DUS3L – tRNA-dihydrouridine(47) synthase, Gallus gallus [F1NGP4]

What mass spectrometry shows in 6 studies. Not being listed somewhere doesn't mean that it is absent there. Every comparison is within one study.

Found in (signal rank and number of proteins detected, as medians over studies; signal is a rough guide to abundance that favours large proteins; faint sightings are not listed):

• DT40 cells — #1800 of 5100 (2 studies, 1800 to 1900)
• midbrain — #3400 of 5800 (1 study)
• chondrogenic micromass culture — #3500 of 5900 (1 study)
• bursa of Fabricius (Gallus gallus with Reticuloendotheliosis virus) — #3800 of 5600 (1 study)

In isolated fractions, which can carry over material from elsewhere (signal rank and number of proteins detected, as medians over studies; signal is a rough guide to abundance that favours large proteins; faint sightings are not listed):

• DT40 cells, chromatin — #370 of 4200 (1 study)

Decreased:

• day 6 vs day 1 of chondrogenic culture [chondrogenic micromass cultures from chicken embryonic limb bud chondroprogenitor cells]: 2.4-fold (n=3)

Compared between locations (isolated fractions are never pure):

• migrasomes (trypsin) vs cell body [Gallus gallus embryo cells]: 1.4-fold lower (n=2)